UBX domain protein 7 (UBXN7) in Equus caballus

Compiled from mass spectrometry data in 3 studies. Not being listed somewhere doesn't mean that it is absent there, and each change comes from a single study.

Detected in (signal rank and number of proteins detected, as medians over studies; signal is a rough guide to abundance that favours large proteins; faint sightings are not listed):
- myofibroblasts — no. 1200 of 3200 (1 study)
- endometrium — no. 1200 of 2000 (1 study)
- superficial digital flexor tendon — no. 2500 of 4600 (1 study)
- deep digital flexor tendon — no. 2500 of 3900 (1 study)
- common digital extensor tendon — no. 2600 of 3800 (1 study)